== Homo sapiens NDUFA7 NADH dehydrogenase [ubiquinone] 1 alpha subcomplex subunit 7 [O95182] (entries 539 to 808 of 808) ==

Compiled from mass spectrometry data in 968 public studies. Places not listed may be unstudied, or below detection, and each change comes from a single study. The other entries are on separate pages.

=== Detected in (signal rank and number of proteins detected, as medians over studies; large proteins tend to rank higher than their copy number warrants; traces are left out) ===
• HAP1 cells  no. 3600 of 7100 (10 studies, middle half 2700 to 4400)
• GSC456 glioblastoma stem cells  no. 3600 of 7000 (1 study)
• KM12L4a cells  no. 3200 of 5600 (1 study)
• pancreatic stroma  no. 3200 of 5300 (1 study)
• 1BR3-hTERT cells  no. 3800 of 7400 (1 study)
• MM6 cells  no. 3400 of 5900 (1 study)
• Kasumi-1 cells  no. 3400 of 5900 (1 study)
• U-937 cells  no. 3500 of 6400 (3 studies, 3500 to 4300)
• blastocyst  no. 3400 of 5800 (1 study)
• cancer-associated fibroblasts  no. 3600 of 6700 (2 studies, 3600 to 3700)
• NCI-H660 cells  no. 4300 of 9500 (1 study)
• intestinal epithelial cell monolayers  no. 3300 of 5500 (1 study)
• A549-ACE2 cells  no. 3400 of 5700 (3 studies, 2900 to 3500)
• fibroblasts (Homo sapiens with human cytomegalovirus)  no. 3600 of 6600 (1 study)
• umbilical vein endothelial cells  no. 3500 of 5900 (2 studies, 2700 to 4200)
• N/TERT keratinocytes  no. 3100 of 4700 (1 study)
• renal proximal tubular epithelial cells (Homo sapiens with BK polyomavirus)  no. 3900 of 7500 (1 study)
• PL-21 cells  no. 3400 of 5700 (1 study)
• A673 cells  no. 3500 of 5900 (2 studies, 2800 to 4100)
• 143B cells  no. 3000 of 4500 (1 study)
• OECM-1 cells  no. 3700 of 6700 (1 study)
• JHOC-5 cells  no. 3800 of 6900 (2 studies, 3400 to 4100)
• Mono-Mac-6 cells  no. 3500 of 6000 (1 study)
• NALM-6 cells  no. 4200 of 8100 (1 study)
• HPAC cells  no. 3600 of 6100 (1 study)
• BJ-5ta cells  no. 3700 of 6400 (1 study)
• NCI-H1568 cells  no. 3900 of 7200 (1 study)
• Flp-In 293 cells  no. 4000 of 7700 (1 study)
• bladder cancer cell lines  no. 3200 of 4900 (1 study)
• LS1034 cells  no. 4100 of 7900 (1 study)
• SUM159PT cells  no. 3600 of 6000 (4 studies, 3200 to 4400)
• PNT1A cells  no. 3500 of 5300 (1 study)
• GP2d cells  no. 3800 of 6200 (1 study)
• ovarian clear cell carcinoma cells  no. 3800 of 6100 (1 study)
• IMR-90 cells  no. 4200 of 7500 (1 study)
• MFM223 and MDA-MB-231 cells  no. 4100 of 6900 (1 study)
• liver spheroids  no. 3800 of 5900 (1 study)
• trophectoderm-like cells  no. 4700 of 8600 (1 study)
• pleura  no. 3800 of 5500 (1 study)
• AsPC-1 cells  no. 4200 of 6700 (1 study)
• 1321N1 cells  no. 5300 of 11000 (1 study)
• hTERT RPE-1 cells  no. 4600 of 7800 (2 studies, 4500 to 4600)
• patient-derived tumoroids  no. 4300 of 6600 (1 study)
• SW1463 cells  no. 5000 of 8600 (1 study)
• KBM-7 cells  no. 4700 of 7500 (1 study)
• lentoid bodies  no. 5200 of 8700 (1 study)
• LM2 cells  no. 4800 of 7400 (1 study)
• foreskin fibroblasts  no. 4800 of 7200 (1 study)
• HaCaT cells (Homo sapiens with Human alphaherpesvirus 1)  no. 4600 of 6600 (1 study)
• COR-L24 cells  no. 5300 of 8500 (1 study)

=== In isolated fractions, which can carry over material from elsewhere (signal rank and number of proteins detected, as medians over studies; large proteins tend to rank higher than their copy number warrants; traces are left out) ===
• HCT116 cells, mitochondria  no. 160 of 1900 (2 studies, 70 to 250)
• U2OS cells, mitochondria-enriched membranes  no. 270 of 3900 (1 study)
• induced pluripotent stem cells, mitochondria-enriched membranes  no. 290 of 3300 (1 study)
• umbilical vein endothelial cells, mitochondria  no. 290 of 2900 (1 study)
• hippocampus, RIPA buffer extract  no. 350 of 4200 (1 study)
• skeletal muscle, mitochondria-enriched fraction  no. 180 of 1100 (1 study)
• retina, RIPA buffer extract  no. 420 of 4600 (1 study)
• cerebral cortex, synaptosomes  no. 200 of 840 (1 study)
• HEK293F cells, microsomes  no. 410 of 3500 (1 study)
• substantia nigra, synaptosomes  no. 220 of 1100 (1 study)
• K562 cells, mitochondria  no. 440 of 3100 (1 study)
• HAP1 cells, mitochondria  no. 410 of 2700 (1 study)
• fibroblasts, mitochondria-enriched membranes  no. 460 of 3100 (1 study)
• K562 cells, mitochondria insoluble fraction  no. 470 of 2700 (1 study)
• angular gyrus, sarkosyl-insoluble fraction  no. 780 of 7500 (1 study)
• retinal pigment epithelium, mitochondria-enriched fraction  no. 610 of 4100 (1 study)
• HEK293T cells, mitochondria  no. 510 of 2700 (2 studies, 280 to 740)
• umbilical vein endothelial cells, mitochondria (Homo sapiens with Acinetobacter baumannii)  no. 510 of 2600 (1 study)
• NCI-H358 tumoroids, extracellular matrix extract  no. 510 of 2500 (1 study)
• fibroblasts, mitochondria  no. 510 of 2300 (1 study)
• HEK293 cells, mitochondria  no. 820 of 5200 (4 studies, 250 to 1100)
• brain white matter, myelin  no. 770 of 4600 (1 study)
• neuroblastoma xenograft, plasma membrane  no. 760 of 4300 (1 study)
• NLF cells, plasma membrane  no. 780 of 4300 (1 study)
• HEK293 cells, nucleoplasm  no. 700 of 3400 (1 study)
• cerebral cortex, synaptoneurosomes  no. 920 of 5400 (1 study)
• SK-N-AS cells, plasma membrane  no. 860 of 4400 (1 study)
• MCF-12F cells, mitochondria  no. 590 of 2100 (1 study)
• glomerulus, cellular fraction  no. 630 of 2300 (1 study)
• spinal cord, synaptoneurosomes  no. 980 of 5500 (1 study)
• 16HBE14o- cells, microvesicles  no. 890 of 3800 (1 study)
• cerebral cortex, microvessels  no. 1200 of 6100 (1 study)
• MDA-MB-231 cells, nucleus  no. 1100 of 4600 (1 study)
• liver, microsomes  no. 1000 of 3800 (1 study)
• NCCIT cells, membranes  no. 970 of 3400 (1 study)
• kidney organoids, extracellular matrix  no. 1000 of 3500 (1 study)
• kidney organoids, cellular fraction  no. 1100 of 4100 (1 study)
• liver, low-speed pellet  no. 1100 of 3600 (1 study)
• MDA-MB-231 cells, membranes  no. 1200 of 4300 (1 study)
• RPE1 cells, chromatin  no. 1300 of 4600 (1 study)

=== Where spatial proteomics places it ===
• mitochondrion  U2OS cells, NCI-H1568 cells, Flp-In 293 cells, MRC-5 cells, fibroblasts, HFFF2 cells, liver, HEK293 cells, SGBS adipocytes, THP-1 cells, iNeurons, iPSC-CMs, A549 cells

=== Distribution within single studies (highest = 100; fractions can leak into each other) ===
• hepatocytes 100, Kupffer cells 29, hepatic stellate cells 18, liver sinusoidal endothelial cells 17
• MOLM-13 cells 100, HL-60 cells 100, OCI-AML3 cells 77, MV4-11 cells 76, down to ML-2 cells 12
• MOLT-13 cells 100, COG-LL-402h cells 88, MHH-CALL-4 cells 78, COG-LL-317 cells 78, down to ALL-PO cells 29
• KYSE-270 cells 100, TT cells 64, SU.86.86 cells 63, COR-L24 cells 17
• HepG2 cells 100, PLC/PRF/5 cells 64, Huh7 cells 48, SNU-182 cells 41, down to Hep3B cells 15
• K562 cells 100, NCI-H2030 cells 93, A431 cells 86, MCF7 cells 85, down to LPS141 cells 30
• PANC-1 cells 100, MIA PaCa-2 cells 71, SW1990 cells 57, HPAC cells 44, down to Panc 10.05 cells 28
• HepG2 cells 100, PLC/PRF/5 cells 64, Huh7 cells 47, SNU-182 cells 41, down to PH5CM-LTb1 cells 2
• MCF10A cells 100, BT-549 cells 44, MDA-MB-231 cells 4
• fractions of MDA-MB-231 cells: motile vesicles 100, blebbisomes 87, large extracellular vesicles 42

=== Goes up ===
• 6 Gy irradiation (48 h) vs untreated, in PBRM1 knockout cells — human 1BR3-hTERT immortalized fibroblasts — 1.4-fold (n=2)
• PR8 virus with NS1 F103/M106 infection vs mock — human A549 cells — 1.5-fold (n=6)
• RTCB knockout vs non-targeting control, both pre-treated with interferon alpha — human A549 lung adenocarcinoma cells pre-treated with interferon alpha — 1.8-fold (n=4)
• osteogenic induction for 14 days vs growth medium (day 0), mock control cells — human ASC/TERT1 adipose-derived mesenchymal stem cells carrying an empty vector — 2-fold (n=3)
• osteogenic induction for 14 days vs growth medium (day 0), control shRNA cells — human ASC/TERT1 adipose-derived mesenchymal stem cells carrying a control shRNA vector — 1.6-fold (n=3)
• SARS-CoV-2 infection vs mock — primary human brain astrocytes cultured from healthy cortical tissue — 1.4-fold (n=3)
• HIV-1 and SARS-CoV-2 co-infection vs mock — primary human brain astrocytes cultured from healthy cortical tissue — 1.6-fold (n=3)
• adipogenic differentiation (14 days) vs undifferentiated — human bone marrow-derived mesenchymal stromal cells expanded in culture — 3.6-fold (n=5)
• cortical organoids (BrainPhys medium) vs undifferentiated iPSCs — 10-week cortical organoids differentiated from human induced pluripotent stem cells vs human induced pluripotent stem cells (UCLiOO017-A-1 line) — 1.7-fold (n=3)
• rosiglitazone vs solvent control — adipocytes differentiated in culture from stromal vascular fraction cells of human subcutaneous adipose tissue — 2.2-fold (n=7)
• Barrett's esophagus vs normal esophagus — esophageal biopsies from humans — 1.7-fold (n=5)
• HSV-1 infection 48 h vs 0 h — human gingival fibroblasts cultured in vitro — 1.7-fold (n=3)
• YRDC knockdown vs control knockdown, both in high threonine medium — human GSC456 glioblastoma stem cells — 1.6-fold (n=4)
• NUP58 hypomorphic mutant clones vs empty vector control, both early passage — human HAP1 cells — 1.7-fold (n=3)
• BRG1 knockout after 8 months vs early time point — human HCT116 colorectal cancer cells — 1.4-fold (n=2)
• E326K GCase overexpression vs empty vector — human Flp-In T-REx HEK293 cells inducibly expressing V5-FLAG-tagged GCase or empty vector — 2.2-fold (n=2)
• alternative oxidase expression vs none, in COX6B1 knockout cells — human HEK293 cells — 7.6-fold (n=3, technical repeats)
• AOX expression in COX6B1 knockout vs COX6B1 knockout — human HEK293 cells — 4.9-fold (n=3)
• cysteine-free medium vs complete medium (24 h) — human HEK293T cells — 1.6-fold (n=4)
• narciclasine (24 h) vs DMSO — human HMC3 microglial cells — 1.5-fold (n=3)
• Torin2 (24 h) vs DMSO — human HMC3 microglial cells — 1.6-fold (n=3)
• RSL3 vs vehicle (DMSO) — human HT-1080 fibrosarcoma cells — 1.3-fold (n=3)
• MERS-CoV infection (24 h) vs mock — human Huh7 hepatoma cells — 1.4-fold (n=3)
• replicative senescent vs proliferative — NP-40-insoluble fraction of human IMR90 lung fibroblasts — 2.6-fold (n=4)
• replicative senescent vs proliferative, both ATP-supplemented — NP-40-insoluble fraction of human IMR90 lung fibroblasts — 1.8-fold (n=4)
• Inflachromene (5 days) vs untreated — proliferative early-passage human IMR90 lung fibroblasts — 1.9-fold (n=3)
• day 7 of neuronal induction vs undifferentiated iPSCs — human iPSC-derived cells carrying doxycycline-inducible NGN2, cultured feeder-free — 2-fold (n=3)
• day 14 of neuronal induction vs undifferentiated iPSCs — human iPSC-derived cells carrying doxycycline-inducible NGN2, cultured feeder-free — 2.1-fold (n=3)
• day 7 of neuronal differentiation vs undifferentiated iPSCs — human KOLF2.1J iPSCs differentiated into neurons in culture — 2.4-fold (n=5)
• day 10 of neuronal differentiation vs undifferentiated iPSCs — human KOLF2.1J iPSCs differentiated into neurons in culture — 2.4-fold (n=5)
• day 14 of neuronal differentiation vs undifferentiated iPSCs — human KOLF2.1J iPSCs differentiated into neurons in culture — 2.4-fold (n=5)
• day 21 of neuronal differentiation vs undifferentiated iPSCs — human KOLF2.1J iPSCs differentiated into neurons in culture — 2.5-fold (n=5)
• day 28 of neuronal differentiation vs undifferentiated iPSCs — human KOLF2.1J iPSCs differentiated into neurons in culture — 2.4-fold (n=5)
• day 7 of differentiation vs day 0 iPSCs — human Ff-I01 iPSCs differentiated into hepatocyte-like cells in 2D culture — 1.4-fold (n=3)
• day 11 of differentiation vs day 0 iPSCs — human Ff-I01 iPSCs differentiated into hepatocyte-like cells in 2D culture — 1.3-fold (n=3)
• day 13 of differentiation vs day 0 iPSCs — human Ff-I01 iPSCs differentiated into hepatocyte-like cells in 2D culture — 1.9-fold (n=3)
• day 17 of differentiation vs day 0 iPSCs — human Ff-I01 iPSCs differentiated into hepatocyte-like cells in 2D culture — 3.8-fold (n=2)
• day 21 of differentiation vs day 0 iPSCs — human Ff-I01 iPSCs differentiated into hepatocyte-like cells in 2D culture — 2.4-fold (n=3)
• PMA vs untreated, in SNORD127-inactivated cells — human K562 cells with SNORD127 gene inactivated — 2.3-fold (n=3)
• PMA vs untreated, in SNORD98-inactivated cells — human K562 cells with SNORD98 gene inactivated — 1.6-fold (n=4)
• PMA vs untreated, in SNORD91A-inactivated cells — human K562 cells with SNORD91A gene inactivated — 1.5-fold (n=4)
• imatinib-resistant ImR vs parental K562, both drug-free — human K562 chronic myeloid leukemia cells and their imatinib-resistant derivative ImR — 2-fold (n=4)
• differentiation day 2 (48 h) vs proliferating myoblasts (day -1) — immortalized human KM155C25 skeletal muscle satellite cells — 1.3-fold (n=3)
• differentiation day 3 (72 h) vs proliferating myoblasts (day -1) — immortalized human KM155C25 skeletal muscle satellite cells — 1.3-fold (n=3)
• differentiation day 4 (96 h) vs proliferating myoblasts (day -1) — immortalized human KM155C25 skeletal muscle satellite cells — 1.4-fold (n=3)
• M2 macrophages vs monocytes — monocyte-derived myeloid cells from healthy human blood donors vs monocytes from healthy human blood donors — 2.3-fold (n=3)
• palbociclib (7 days) vs DMSO, in serum-containing medium — human MDA-MB-231 breast cancer cells — 1.5-fold (n=2)
• palbociclib (7 days) vs DMSO, serum-free medium for the last 24 h — human MDA-MB-231 breast cancer cells — 1.5-fold (n=3)
• radioresistant vs parental (radiosensitive) — human MDA-MB-231 triple-negative breast cancer cells — 1.8-fold (n=3)
• E14 (1 µM, 18 h) vs DMSO — human MM.1S multiple myeloma cells — 1.6-fold (n=4)
• ALKAL2 with lorlatinib vs ALKAL2 alone, 24 h — human NB1 neuroblastoma cells — 1.3-fold (n=2)
• RMC-7977 (168 h) vs DMSO — human PANC-1 pancreatic cancer cells — 2.1-fold (n=3)
• day 59 duct-like organoids vs day 13 pancreatic progenitors — pancreatic cells differentiated in vitro from human embryonic stem cell line HUES8 — 1.9-fold (n=3)
• 500 nM brequinar (7 days) vs DMSO — human PaTu-8902 pancreatic cancer cells — 1.7-fold (n=3)
• 5 uM brequinar (7 days) vs DMSO — human PaTu-8902 pancreatic cancer cells — 1.6-fold (n=3)
• 5 uM brequinar (24 h) vs DMSO — human PaTu-8988T pancreatic cancer cells — 1.3-fold (n=3)
• PDIA1 knockdown vs scrambled control — human prostate cancer cells — 2.8-fold (n=5)
• palbociclib 6 days vs 2 days — human RPE1 cells arrested in G1 with palbociclib — 1.6-fold (n=3)
• retinoic acid in 10% FBS for 6 days vs undifferentiated — human SH-SY5Y neuroblastoma cells — 2.4-fold (n=3)
• retinoic acid then retinoic acid plus TPA in 10% FBS for 6 days vs undifferentiated — human SH-SY5Y neuroblastoma cells — 1.6-fold (n=3)
• retinoic acid in 3% FBS for 6 days vs undifferentiated — human SH-SY5Y neuroblastoma cells — 1.9-fold (n=3)
• long-term endurance training vs untrained, in men — vastus lateralis skeletal muscle of adult men — 1.3-fold (n=9)
• long-term endurance training vs untrained, in women — vastus lateralis skeletal muscle of adult women — 1.5-fold (n=8)
• leiomyosarcoma vs undifferentiated pleomorphic sarcoma — formalin-fixed paraffin-embedded soft tissue sarcoma tumours from patients — 1.6-fold (n=10)
• SW620 vs SW480 cells — human SW620 colorectal adenocarcinoma cells vs human SW480 colorectal adenocarcinoma cells — 1.7-fold (n=3)
• early-onset Alzheimer's disease vs age-matched cognitively unimpaired younger controls — post-mortem middle temporal lobe grey matter from human donors — 1.6-fold (n=11)
• MVA infection (12 h) vs mock-infected (12 h) — PMA-differentiated human THP-1 macrophages — 1.5-fold (n=2)
• MVA infection with cytosine arabinoside (12 h) vs mock-infected (12 h) — PMA-differentiated human THP-1 macrophages — 1.5-fold (n=2)

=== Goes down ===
• PeS-9 (4 µM, 48 h) vs DMSO vehicle — human 22Rv1 prostate cancer cells — 1.5-fold (n=3)
• riboflavin-deficient vs 1 µM riboflavin medium, 96 h — human A375 melanoma cells — 6.7-fold (n=5)
• riboflavin-deficient vs 1 µM riboflavin medium, 144 h — human A375 melanoma cells — 13-fold (n=5)
• adrenocortical tumour vs normal adrenal tissue — adrenal gland tissue from children — 1.8-fold (n=32)
• TGS1 knockdown vs control shRNA — human acute myeloid leukaemia cells — 2-fold (n=3)
• LPS (24 h) vs untreated — differentiated polarized monolayers of human ARPE-19 cells — 1.4-fold (n=3)
• Crohn's disease affected area vs control — ascending colon biopsies from pediatric patients — 2.5-fold (n=32)
• ulcerative colitis affected area vs control — ascending colon biopsies from pediatric patients — 2.5-fold (n=30)
• EBV infection (2 days) vs uninfected — primary B cells isolated from human peripheral blood and cultured — 1.5-fold (n=3)
• EBV infection (4 days) vs uninfected — primary B cells isolated from human peripheral blood and cultured — 1.6-fold (n=3)
• EBV infection (7 days) vs uninfected — primary B cells isolated from human peripheral blood and cultured — 1.5-fold (n=3)
• EBV infection (14 days) vs uninfected — primary B cells isolated from human peripheral blood and cultured — 1.5-fold (n=3)
• EBV infection (28 days) vs uninfected — primary B cells isolated from human peripheral blood and cultured — 1.5-fold (n=3)
• 7 days storage vs immediate processing, citrate tube — large extracellular vesicles isolated from blood plasma of healthy adults — quantified only in Citrate 0 d (n=3)
• 100 µM paraquat (24 h) vs untreated — primary human brain microvascular endothelial cells expanded in culture — 2.1-fold (n=3)
• prototypic OROV BeAn infection vs mock — brain organoids derived from human induced pluripotent stem cells — 1.6-fold (n=3)
• BT-549 triple-negative breast cancer cells vs non-tumorigenic MCF-10A cells — human BT-549 breast cancer cells vs human MCF-10A breast epithelial cells — 2.2-fold (n=9)
• IMT1 (24 h) vs untreated — cultured human cancer cells — 1.6-fold (n=5)
• IMT1 (48 h) vs untreated — cultured human cancer cells — 2.5-fold (n=5)
• IMT1 (96 h) vs untreated — cultured human cancer cells — 3.5-fold (n=5)
• day 25 vs day 0 of differentiation — human cerebral organoids derived from stem cells — 1.3-fold (n=4)
• day 43 vs day 0 of differentiation — human cerebral organoids derived from stem cells — 1.5-fold (n=4)
• day 70 vs day 0 of differentiation — human cerebral organoids derived from stem cells — 1.7-fold (n=4)
• day 120 vs day 0 of differentiation — human cerebral organoids derived from stem cells — 1.8-fold (n=4)
• colon tumour vs non-tumour mucosa — extracellular vesicles isolated from the interstitium of human colon tissue — 1.8-fold (n=10)
• colorectal cancer tumor vs adjacent normal tissue — colon tissue from colorectal cancer patients — 1.6-fold (n=45)
• colorectal adenocarcinoma vs matched benign colonic mucosa — colorectal adenocarcinoma tissue of colorectal cancer patients vs colonic mucosa of colorectal cancer patients — 1.8-fold (n=15)
• Barth syndrome vs non-failing donors — left ventricular heart tissue of humans — 3.2-fold (n=13)
• MRPS27 knockout vs wild type — human HEK293 cells — quantified only in wild-type (n=4)
• GTPBP8 knockout vs wild type — mitochondria isolated from human HEK293 cells — 19-fold (n=3)
• COX6B1 knockout vs wild type — human HEK293 cells — 7.9-fold (n=3)
• ATP5F1B knockout vs wild type — human HEK293 cells — 16-fold (n=3)
• SDHA knockout vs control — human HEK293 cells — 4.1-fold (n=3)
• CRISTA (SMIM26) knockout vs scramble control — mitochondria isolated from human HEK293T cells — 2.4-fold (n=4)
• FOXRED1 knockout vs wild type — human HEK293T cells — 4.4-fold (n=3)
• NDUFB3 knockout vs wild type — human HEK293T cells — 4.2-fold (n=3)
• NDUFB10 knockout vs wild type — human HEK293T cells — quantified only in wild type (n=3)
• MG132 vs DMSO in complete medium — human HEK293T cells — 2.2-fold (n=4)
• HNF4A DNA-binding domain deletion vs wild type, at day 9 — hepatic progenitor cells (day 9 of differentiation) derived from human embryonic stem cells — 1.7-fold (n=4)
• serum-free substitute vs fetal bovine serum at seeding, 2 weeks culture — 3D spheroids of primary human hepatocytes — 1.5-fold (n=4)
• elesclomol with CuCl2 vs vehicle (DMSO) — human HT-1080 fibrosarcoma cells — 1.6-fold (n=3)
• day 1 vs day 0 of neuronal differentiation — H9 human embryonic stem cells differentiating into induced neurons by NGN2 induction — 1.8-fold (n=2)
• day 2 vs day 0 of neuronal differentiation — H9 human embryonic stem cells differentiating into induced neurons by NGN2 induction — 1.6-fold (n=2)
• day 4 vs day 0 of neuronal differentiation — H9 human embryonic stem cells differentiating into induced neurons by NGN2 induction — 1.5-fold (n=2)
• LIN28A overexpression vs empty vector — human K562 cells stably transduced with a lentiviral vector — 1.4-fold (n=3)
• chromophobe renal cell carcinoma tumour vs adjacent healthy kidney tissue — adjacent non-tumour kidney tissue from patients with chromophobe renal cell carcinoma — 7.2-fold (n=10)
• day 34 vs day 22 of differentiation — kidney organoids differentiated from human induced pluripotent stem cells — 2-fold (n=3)
• hepatocellular carcinoma tumor vs adjacent non-tumor tissue — liver tissue from patients with hepatocellular carcinoma — 4.1-fold (n=124)
• severe alcohol-related hepatitis vs healthy liver — RIPA-soluble protein fraction of human liver tissue — 1.9-fold (n=11)
• Mn2L2 plus PtDAPCl2 mixture vs untreated — human MCF10A breast epithelial cells — 5.4-fold (n=3)
• Melbourne Medium vs conventional DMEM, both in 2D culture — human MCF-7 breast cancer cells — 1.5-fold (n=4)
• TR-57 (150 nM, 48 h) vs DMSO vehicle — human MDA-MB-231 triple-negative breast cancer cells — 7.3-fold (n=11)
• MDA-MB-231 triple-negative breast cancer cells vs non-tumorigenic MCF-10A cells — human MDA-MB-231 breast cancer cells vs human MCF-10A breast epithelial cells — 18-fold (n=9)
• acinar cell carcinoma vs normal — formalin-fixed paraffin-embedded pancreas tissue from people — 2.2-fold (n=9)
• pancreatoblastoma vs normal — formalin-fixed paraffin-embedded pancreas tissue from people — 1.5-fold (n=9)
• pancreatic ductal adenocarcinoma vs normal — formalin-fixed paraffin-embedded pancreas tissue from people — 2.2-fold (n=9)
• doxycycline-induced EWSR1-FLI1 knockdown vs untreated — human RD-ES Ewing sarcoma cells with doxycycline-inducible EWSR1-FLI1 shRNA — 1.7-fold (n=3)
• day 18 vs day 0 of neuronal induction, 3D culture — human ReNcell neural stem cells differentiated into neurons — 2.1-fold (n=2)
• 48 h after enzymatic dissociation vs undissociated monolayer — human induced pluripotent stem cell-derived retinal pigment epithelium monolayers — 1.4-fold (n=3)
• 10 µM TBBPA vs DMSO (8 days) — in vitro differentiated human SGBS adipocytes — 1.7-fold (n=4)
• differentiation for 10 days vs undifferentiated, wild type — human SH-SY5Y neuroblastoma cells — 1.7-fold (n=3)
• 10-fold excess cysteine vs complete medium (24 h) — human SKBR3 cells — 1.6-fold (n=3)
• 2 days after wounding vs 1 day after wounding — full-thickness skin biopsies from leg wounds of healthy older adults — 2.9-fold (n=14)
• 7 days after wounding vs 1 day after wounding — full-thickness skin biopsies from leg wounds of healthy older adults — 2.3-fold (n=14)
• chronic vs acute stimulation at day 8 — in vitro stimulated primary human T cells — 2.9-fold (n=3)
• temozolomide for 21 days vs untreated — human U251 glioblastoma cells under continuous temozolomide treatment — 3.1-fold (n=5)
• 32 °C vs 37 °C in non-silencing control cells — human U-2 OS osteosarcoma cells — 1.7-fold (n=4)
• etoposide-resistant WERI-ETOR vs parental WERI-RB1 — human WERI-RB1 retinoblastoma cells — 1.6-fold (n=5)

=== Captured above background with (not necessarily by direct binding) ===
• TMEM126A-Flag pull-down vs wild-type control, digitonin — anti-FLAG pull-downs from human cultured cells — quantified only in TMEM126A-Flag Dig (n=3)
• E273T envelope pull-down vs control pull-down — anti-FLAG pull-downs from human HaCaT keratinocytes expressing FLAG-tagged dengue virus envelope protein — quantified only in HaCaT E273T (n=3)
• anti-p62 immunoprecipitation vs IgG control, tetrasomy 5 cells with DMSO — immunoprecipitates from human HCT116 colon carcinoma cells — 2.1-fold (n=4)
• FLAG-SFXN4 pull-down vs control pull-down — anti-FLAG pull-downs from human HEK293 cells — 7.7-fold (n=3)
• COX4-FLAG pull-down vs untagged control — anti-FLAG pull-downs from human HEK293 cells — 3-fold (n=3)
• MTS-APEX2 labelling pull-down vs negative control — streptavidin pull-downs of biotin-labelled proteins from human HEK293 cells expressing mitochondrial matrix-targeted APEX2 — quantified only in MTS-APEX2 (n=3)
• anti-SSBP1 antibody vs control IgG — antibody-guided proximity-labeling pull-downs from human HEK293T cells — quantified only in SSBP1 antibody (n=3)
• anti-TOMM20 antibody vs control IgG — antibody-guided proximity-labeling pull-downs from human HEK293T cells — 6.3-fold (n=3)
• NDUFAB1-FLAG pull-down vs wild-type control pull-down — anti-FLAG pull-downs from human HEK293T cells — 4.9-fold (n=3)
• AFG3L2-His pull-down vs cells without His-tagged bait — anti-His pull-downs from human HEK293T Flp-In T-REx cells after DSP cross-linking and digitonin lysis — 9.3-fold (n=4)
• AFG3L2 E408Q-His pull-down vs cells without His-tagged bait — anti-His pull-downs from human HEK293T Flp-In T-REx cells after DSP cross-linking and digitonin lysis — 7.2-fold (n=4)
• wild-type envelope pull-down vs control pull-down — anti-FLAG pull-downs from human Huh7 cells expressing FLAG-tagged dengue virus envelope protein — quantified only in Huh7 WT E (n=3)
• E273T envelope pull-down vs control pull-down — anti-FLAG pull-downs from human Huh7 cells expressing FLAG-tagged dengue virus envelope protein — quantified only in Huh7 E273T (n=3)
• mEGFP-SEC22B pull-down vs mEGFP alone pull-down — GFP-Trap pull-downs from lentivirally transduced human HUVECs — 14-fold (n=3)
• NDP52 IP vs control IP, both irradiated — human Group 3 medulloblastoma cells — 2.9-fold (n=3)

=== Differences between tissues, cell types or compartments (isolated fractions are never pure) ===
• density fraction 4 (endo-lysosomal-enriched EVs) vs fraction 1 (plasma membrane-enriched EVs) — extracellular vesicles isolated by density gradient from postmortem brain tissue of individuals with Alzheimer's disease — 1.6-fold higher (n=8)
• density fraction 7 (mitochondria-enriched EVs) vs fraction 4 (endo-lysosomal-enriched EVs) — extracellular vesicles isolated by density gradient from postmortem brain tissue of individuals with Alzheimer's disease — 4.8-fold higher (n=8)
• density fraction 8 vs fraction 1 — extracellular vesicles isolated by density gradient from postmortem brain tissue of individuals with Alzheimer's disease — 23-fold higher (n=5)
• membrane/organelle fraction vs cytosol, resting cells — Homo sapiens CD4+ T cells — 4.2-fold higher (n=3)
• isolated cerebral vessels vs bulk cortical tissue — cortical brain tissue of healthy adult humans — 4.4-fold lower (n=4)
• nuclear fraction vs cytoplasmic fraction — Homo sapiens HEK293F cells — 6.3-fold higher (n=4)
• hepatic stellate cells vs hepatocytes — Homo sapiens — 4.1-fold lower (n=3)
• HepG2 cells vs PH5CH hepatocytes — Homo sapiens — 4.4-fold higher (n=3)
• HUVECs vs iPSCs — Homo sapiens — 2-fold higher (n=3)
• liver sinusoidal endothelial cells vs hepatocytes — Homo sapiens — 4.7-fold lower (n=3)
• MoVes vs small EVs — extracellular vesicles from human MDA-MB-231 breast cancer cells — quantified only in MoVes (n=3)
• nucleus vs whole cell input — human neural stem cells — 1.8-fold lower (n=4)
• hSYN1::dTomato+ neurons vs SOX2::EGFP+ progenitors at day 40 — Homo sapiens — 1.7-fold higher (n=3)
• hSYN1::dTomato+ neurons vs SOX2::EGFP+ progenitors at day 60 — Homo sapiens — 1.5-fold higher (n=3)
• hSYN1::dTomato+ neurons vs SOX2::EGFP+ progenitors at day 90 — Homo sapiens — 1.3-fold higher (n=3)
• subacromial bursa vs supraspinatus tendon — Homo sapiens — 2.3-fold higher (n=7)
• fibroblast-like synoviocytes vs mesenchymal stromal cells — Homo sapiens — 1.9-fold lower (n=5)
• white matter vs cortex in control brain — laser-microdissected formalin-fixed post-mortem human brain tissue — 2.8-fold lower (n=3)